Title: FKH2 Fork head protein homolog 2 in Saccharomyces cerevisiae [P41813]

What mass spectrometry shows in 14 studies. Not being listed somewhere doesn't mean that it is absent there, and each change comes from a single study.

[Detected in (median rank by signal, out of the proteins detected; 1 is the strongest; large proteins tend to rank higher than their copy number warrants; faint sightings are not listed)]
cultured cells	rank 2500 of 4100 (8 studies, middle half 2000 to 2800)

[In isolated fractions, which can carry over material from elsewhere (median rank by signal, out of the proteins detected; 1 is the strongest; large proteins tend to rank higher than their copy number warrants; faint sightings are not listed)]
cultured cells, chromatin	rank 1200 of 4600 (1 study)

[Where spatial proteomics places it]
nucleus	yeast cells

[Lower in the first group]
Zeocin vs untreated, in wild-type cells — chromatin fraction of alpha-factor G1-arrested Saccharomyces cerevisiae cells — 1.4x (n=3)

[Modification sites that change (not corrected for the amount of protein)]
S506 phosphorylation (P41813): nitrogen starvation vs exponential growth, wild type — Saccharomyces cerevisiae wild-type cells grown in synthetic dextrose complete medium — 1.9x lower (n=6)
S613 phosphorylation (P41813): nitrogen starvation vs exponential growth, wild type — Saccharomyces cerevisiae wild-type cells grown in synthetic dextrose complete medium — 1.7x lower (n=6)
S683 phosphorylation (P41813): 8 days of starvation vs exponential growth, both untreated — Saccharomyces cerevisiae cells grown in SD medium — 13x lower (n=3)
S683 phosphorylation (P41813): starvation vs exponential growth — Saccharomyces cerevisiae BY4741 cells — quantified only in Exponential (n=2)
S818 phosphorylation (P41813): 8 days of starvation vs exponential growth, both untreated — Saccharomyces cerevisiae cells grown in SD medium — 1.8x lower (n=3)
S818 phosphorylation (P41813): heat shock vs exponential growth, both untreated — Saccharomyces cerevisiae cells grown in SD medium — quantified only in exponential untreated (n=3)
S822 phosphorylation (P41813): starvation vs exponential growth — Saccharomyces cerevisiae BY4741 cells — 2.5x higher (n=2)
S832 phosphorylation (P41813): rapamycin for 1 h vs untreated, in npr1 deletion cells — Saccharomyces cerevisiae cells grown in synthetic dextrose complete medium — 1.6x higher (n=3)
S832 phosphorylation (P41813): nitrogen starvation vs exponential growth, wild type — Saccharomyces cerevisiae wild-type cells grown in synthetic dextrose complete medium — 3.9x higher (n=6)
S832 phosphorylation (P41813): starvation vs exponential growth — Saccharomyces cerevisiae BY4741 cells — quantified only in Exponential (n=2)
S833 phosphorylation (P41813): 8 days of starvation vs exponential growth, both untreated — Saccharomyces cerevisiae cells grown in SD medium — quantified only in exponential untreated (n=3)
S833 phosphorylation (P41813): nitrogen starvation vs exponential growth, wild type — Saccharomyces cerevisiae wild-type cells grown in synthetic dextrose complete medium — 2.2x lower (n=6)
S833 phosphorylation (P41813): starvation vs exponential growth — Saccharomyces cerevisiae BY4741 cells — quantified only in Exponential (n=2)
T762 phosphorylation (P41813): rapamycin for 1 h vs untreated, in npr1 deletion cells — Saccharomyces cerevisiae cells grown in synthetic dextrose complete medium — 1.9x lower (n=3)